## BT_2267, Integrase protein in Bacteroides thetaiotaomicron

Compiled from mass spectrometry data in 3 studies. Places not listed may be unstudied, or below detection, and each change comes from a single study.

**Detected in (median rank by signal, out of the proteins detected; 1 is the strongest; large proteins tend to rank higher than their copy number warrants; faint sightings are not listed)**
cultured cells (Bacteroides thetaiotaomicron with Agathobacter rectalis) — #1200 of 2000 (1 study)
cultured cells — #1400 of 2000 (1 study)

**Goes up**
BT1221 (G6PDH) deletion vs wild type — whole cells of Bacteroides thetaiotaomicron VPI-5482 — 65x (n=6)
rokA (glucokinase) deletion vs wild type — whole cells of Bacteroides thetaiotaomicron VPI-5482 — 100x (n=5)
rokA deletion in ppGpp0 background vs ppGpp0 alone — whole cells of Bacteroides thetaiotaomicron VPI-5482 — 6.5x (n=6)

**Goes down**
bamH deletion vs wild type — total membrane fraction of Bacteroides thetaiotaomicron VPI-5482 cultured anaerobically in rich medium — 1.6x (n=3)
ppGpp0 in rokA deletion vs rokA deletion alone — whole cells of Bacteroides thetaiotaomicron VPI-5482 — 1.9x (n=5)